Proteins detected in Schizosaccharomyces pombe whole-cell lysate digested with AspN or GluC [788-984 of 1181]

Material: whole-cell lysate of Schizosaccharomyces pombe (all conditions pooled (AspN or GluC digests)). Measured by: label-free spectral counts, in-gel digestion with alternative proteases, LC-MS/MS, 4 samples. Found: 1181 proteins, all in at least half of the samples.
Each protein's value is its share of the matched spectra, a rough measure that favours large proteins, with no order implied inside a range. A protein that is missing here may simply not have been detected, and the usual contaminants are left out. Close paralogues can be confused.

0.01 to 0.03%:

| gene name | protein name |
| --- | --- |
| aah1 | Alpha-amylase 1 |
| ade5 | Phosphoribosylglycinamide formyltransferase |
| ade9 | C-1-tetrahydrofolate synthase, mitochondrial |
| aif1 | Apoptosis-inducing factor 1 |
| alg9 | Alpha-1,2-mannosyltransferase alg9 |
| alm1 | Nucleoporin alm1 |
| ape4 | Aspartyl aminopeptidase 1 |
| apl2 | AP-1 complex subunit beta-1 |
| arg3 | Ornithine carbamoyltransferase, mitochondrial |
| arp2 | Actin-related protein 2 |
| arx1 | Probable metalloprotease arx1 |
| atp14 | ATP synthase subunit H, mitochondrial |
| ats1 | N-acetyltransferase ats1 |
| bag101 | BAG family molecular chaperone regulator 1A |
| bfr2 | Protein bfr2 |
| bob1 | Probable prefoldin subunit 5 |
| brr2 | Pre-mRNA-splicing factor brr2 |
| ccr1 | NADPH--cytochrome P450 reductase |
| cdc3 | Profilin |
| cid2 | Protein MIX23 |
| coq11 | Ubiquinone biosynthesis protein coq11, mitochondrial |
| cox4 | Cytochrome c oxidase subunit 4, mitochondrial |
| cox5 | Cytochrome c oxidase polypeptide 5, mitochondrial |
| crd1 | Cardiolipin synthase (CMP-forming) / mitochondrial hydrolase fusion protein |
| cyt1 | Cytochrome c1, heme protein, mitochondrial |
| dbp9 | ATP-dependent RNA helicase dbp9 |
| dea2 | Adenine deaminase |
| dlc1 | Dynein light chain Tctex-type |
| dnm1 | Dynamin-related protein dnm1 |
| dph5 | Diphthine methyl ester synthase |
| drs1 | ATP-dependent RNA helicase drs1 |
| ent1 | Epsin-1 |
| ero11 | ERO1-like protein 1 |
| etr1 | Enoyl-[acyl-carrier-protein] reductase, mitochondrial |
| gar1 | H/ACA ribonucleoprotein complex subunit gar1 |
| gcv1 | Probable aminomethyltransferase, mitochondrial |
| ght8 | Probable high-affinity hexose transporter ght8, mitochondrial |
| gmh2 | Probable alpha-1,2-galactosyltransferase gmh2 |
| gpd3 | Glyceraldehyde-3-phosphate dehydrogenase 2 |
| hgh1 | Protein HGH1 homolog |
| ino80 | Chromatin-remodeling ATPase INO80 |
| itr2 | Myo-inositol transporter 2 |
| lea1 | U2 small nuclear ribonucleoprotein A' |
| lub1 | Ubiquitin homeostasis protein lub1 |
| mas2 | Probable mitochondrial-processing peptidase subunit alpha |
| mdm28 | LETM1 domain-containing protein mdm28, mitochondrial |
| mdn1 | Midasin |
| met11 | Methylenetetrahydrofolate reductase 2 |
| mlo3 | mRNA export protein mlo3 |
| mtd1 | Methylenetetrahydrofolate dehydrogenase [NAD(+)] |
| mtr1 | Ribosome quality control complex subunit 2 |
| ncs1 | Calcium-binding protein NCS-1 |
| nmd3 | 60S ribosomal export protein nmd3 |
| not2 | General negative regulator of transcription subunit 2 |
| ntp1 | Cytosolic neutral trehalase |
| ogm4 | Dolichyl-phosphate-mannose--protein mannosyltransferase 4 |
| ost2 | Probable dolichyl-diphosphooligosaccharide--protein glycosyltransferase subunit ost2 |
| pdc1 | Enhancer of mRNA-decapping protein 4-like protein pdc1 |
| pho88 | SRP-independent targeting protein 3 homolog |
| pmt3 | Ubiquitin-like protein pmt3/smt3 |
| pob1 | Protein pob1 |
| ppn1 | Endopolyphosphatase |
| pps1 | CDP-diacylglycerol--serine O-phosphatidyltransferase |
| ppt1 | Serine/threonine-protein phosphatase T |
| prp2 | Splicing factor U2AF 59 kDa subunit |
| psh3 | Secretory component protein psh3 |
| ptc2 | Protein phosphatase 2C homolog 2 |
| puf6 | Pumilio homology domain family member 6 |
| pup1 | Probable proteasome subunit beta type-2 |
| pvg1 | Pyruvyl transferase 1 |
| rae1 | Poly(A)+ RNA export protein |
| rcf2 | Respiratory supercomplex factor 2 homolog C1565.01 |
| ret3 | Probable coatomer subunit zeta |
| rhp6 | Ubiquitin-conjugating enzyme E2 2 |
| rib4 | 6,7-dimethyl-8-ribityllumazine synthase |
| rlp7 | Large ribosomal subunit protein uL30A |
| rmt1 | Protein arginine N-methyltransferase 1 |
| rot1 | Protein rot1 |
| rpa49 | DNA-directed RNA polymerase I subunit rpa49 |
| rpb11 | DNA-directed RNA polymerase II subunit RPB11 |
| rpb2 | DNA-directed RNA polymerase II subunit RPB2 |
| rpb3 | DNA-directed RNA polymerase II subunit RPB3 |
| rpb4 | DNA-directed RNA polymerase II subunit rpb4 |
| rpb6 | DNA-directed RNA polymerases I, II, and III subunit RPABC2 |
| rpc40 | DNA-directed RNA polymerases I and III subunit RPAC1 |
| rpl102 | Large ribosomal subunit protein uL1A |
| rpl1702 | Large ribosomal subunit protein uL22B |
| rpl26 | Large ribosomal subunit protein uL24 |
| rpl2702 | Large ribosomal subunit protein eL27B |
| rpl3802 | Large ribosomal subunit protein eL38B |
| rpl42 | Large ribosomal subunit protein eL42 |
| rpl44 | Large ribosomal subunit protein eL28 |
| rpn3 | Probable 26S proteasome regulatory subunit rpn3 |
| rpn8 | 26S proteasome regulatory subunit rpn8 |
| rpn9 | Probable 26S proteasome regulatory subunit rpn9 |
| rpp101 | Large ribosomal subunit protein P1A |
| rps1101 | Small ribosomal subunit protein uS17A |
| rps20 | Small ribosomal subunit protein uS10 |
| rps2502 | Small ribosomal subunit protein eS25A |
| rps29 | Small ribosomal subunit protein uS14 |
| rps801 | Small ribosomal subunit protein eS8A |
| rrp12 | Putative ribosomal RNA-processing protein 12 |
| rsd1 | RNA-binding protein rsd1 |
| sar1 | Small COPII coat GTPase sar1 |
| sdo1 | Ribosome maturation protein sdo1 |
| seb1 | Rpb7-binding protein seb1 |
| sec18 | Vesicular-fusion protein sec18 |
| sec22 | Protein transport protein sec22 |
| sec67 | ER protein translocation subcomplex subunit sec67 |
| sfh1 | Chromatin structure-remodeling complex subunit sfh1 |
| skb1 | Protein arginine N-methyltransferase skb1 |
| skp1 | Suppressor of kinetochore protein 1 |
| slm1 | Cytoskeletal signaling protein slm1 |
| sod2 | Superoxide dismutase [Mn], mitochondrial |
| SPAC105.02c | Ankyrin repeat-containing protein C105.02c |
| SPAC11D3.02c | UPF0039 protein C11D3.02c |
| SPAC13C5.01c | Probable proteasome subunit alpha type-3 |
| SPAC13C5.05c | Phosphoacetylglucosamine mutase 1 |
| SPAC15E1.04 | Probable thymidylate synthase |
| SPAC16E8.17c | Succinate--CoA ligase [ADP-forming] subunit alpha, mitochondrial |
| SPAC17H9.12c | Uncharacterized FAD-binding protein C17H9.12c |
| SPAC17H9.13c | Probable glutamate 5-kinase |
| SPAC1805.02c | Probable electron transfer flavoprotein subunit beta |
| SPAC1805.16c | Putative purine nucleoside phosphorylase |
| SPAC19D5.02c | Uncharacterized protein C19D5.02c |
| SPAC1B3.06c | Uncharacterized methyltransferase C1B3.06c |
| SPAC1F5.03c | Putative oxidoreductase C1F5.03c |
| SPAC222.08c | Uncharacterized glutaminase C222.08c |
| SPAC22F8.05 | Putative alpha,alpha-trehalose-phosphate synthase [UDP-forming] 100 kDa subunit |
| SPAC2E1P5.05 | Uncharacterized WD repeat-containing protein C2E1P5.05 |
| SPAC3H1.02c | Uncharacterized protein C3H1.02c |
| SPAC4C5.01 | Uncharacterized protein C4C5.01 |
| SPAC4F10.09c | Uncharacterized protein C4F10.09c |
| SPAC4G9.12 | Probable gluconokinase |
| SPAC664.03 | RNA polymerase II-associated protein 1 homolog |
| SPAC6F12.06 | Rho GDP-dissociation inhibitor |
| SPAC8F11.04 | Putative ribosome biogenesis protein C8F11.04 |
| SPAC9.07c | Uncharacterized GTP-binding protein C9.07c |
| SPAPJ696.02 | SH3 domain-containing protein PJ696.02 |
| SPBC106.03 | UPF0744 protein C106.03 |
| SPBC119.03 | Probable catechol O-methyltransferase 1 |
| SPBC119.12 | GRIP domain-containing protein C119.12 |
| SPBC12C2.03c | Uncharacterized FAD-binding protein C12C2.03c |
| SPBC13E7.07 | Uncharacterized protein C13E7.07 |
| SPBC13G1.09 | Uncharacterized protein C13G1.09 |
| SPBC1773.01 | Uncharacterized WD repeat-containing protein C1773.01 |
| SPBC18E5.01 | Uncharacterized protein C18E5.01 |
| SPBC21C3.12c | Thioredoxin domain-containing protein C21C3.12c |
| SPBC21C3.14c | Uncharacterized protein C21C3.14c |
| SPBC26H8.11c | Uncharacterized protein C26H8.11c |
| SPBC26H8.12 | Putative holocytochrome-c synthase |
| SPBC29A3.09c | Uncharacterized ABC transporter ATP-binding protein C29A3.09c |
| SPBC29A3.16 | Ribosome biogenesis regulatory protein homolog |
| SPBC31F10.16 | Uncharacterized protein C31F10.16 |
| SPBC354.04 | Uncharacterized protein C354.04 |
| SPBC3B8.04c | Uncharacterized transporter C3B8.04c |
| SPBC3B8.09 | Uncharacterized protein C3B8.09 |
| SPBC3E7.07c | Protein PBDC1 homolog |
| SPBC577.10 | Probable proteasome subunit beta type-7 |
| SPBC651.09c | RNA polymerase-associated protein C651.09c |
| SPBC725.05c | Uncharacterized pyrophosphatase/phosphodiesterase C725.05c |
| SPBP23A10.11c | Probable circularly permuted 1,3-beta-glucanase P23A10.11c YJL171C |
| SPCC1393.09c | RWD domain-containing protein C1393.09c |
| SPCC1620.06c | Ribose-phosphate pyrophosphokinase 2 |
| SPCC1620.08 | Succinate--CoA ligase [ADP-forming] subunit beta, mitochondrial |
| SPCC553.06 | Uncharacterized protein C553.06 |
| SPCC594.02c | Uncharacterized protein C594.02c |
| SPCC663.13c | Uncharacterized N-acetyltransferase C663.13c |
| SPCC663.15c | Uncharacterized protein C663.15c |
| SPCC70.03c | Probable proline dehydrogenase, mitochondrial |
| SPCC736.13 | Uncharacterized oxidoreductase C736.13 |
| SPCC777.06c | Putative hydrolase C777.06c |
| SPCC965.06 | Putative voltage-gated potassium channel subunit beta |
| spn1 | Septin homolog spn1 |
| spn3 | Septin homolog spn3 |
| spt5 | Transcription elongation factor spt5 |
| srp54 | Signal recognition particle subunit SRP54 |
| ssn6 | General transcriptional corepressor ssn6 |
| tif223 | Translation initiation factor eIF2B subunit gamma |
| tim50 | Mitochondrial import inner membrane translocase subunit tim50 |
| tim8 | Mitochondrial import inner membrane translocase subunit tim8 |
| tim9 | Mitochondrial import inner membrane translocase subunit tim9 |
| tma20 | Translation machinery-associated protein 20 |
| trm112 | Multifunctional methyltransferase subunit trm112 |
| trx2 | Thioredoxin-2, mitochondrial |
| tup12 | Transcriptional repressor tup12 |
| twf1 | Twinfilin |
| ubc13 | Ubiquitin-conjugating enzyme E2 13 |
| ubc14 | Ubiquitin-conjugating enzyme E2 14 |
| ubp2 | Probable ubiquitin carboxyl-terminal hydrolase 2 |
| ucp10 | UBX domain-containing protein 10 |
| uge1 | UDP-glucose 4-epimerase uge1 |
| ura3 | Dihydroorotate dehydrogenase (quinone), mitochondrial |
| vms1 | tRNA endonuclease vms1 |
| vps10 | Vacuolar protein sorting/targeting protein 10 |
| xks1 | Xylulose kinase |
| xpo1 | Exportin-1 |